40S ribosomal protein S7 (LOC100527680) in Glycine max

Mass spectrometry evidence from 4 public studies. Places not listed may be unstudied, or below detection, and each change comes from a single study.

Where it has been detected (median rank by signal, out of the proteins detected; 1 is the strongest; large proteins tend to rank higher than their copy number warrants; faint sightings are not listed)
* radicle  rank 260 of 3100 (1 study)
* seed  rank 280 of 3500 (1 study)
* root  rank 440 of 5500 (1 study)
* tofu  rank 220 of 1300 (1 study)
* tempeh (microbial community with Glycine max)  rank 450 of 1100 (1 study)
* miso (microbial community with Glycine max)  rank 500 of 1200 (1 study)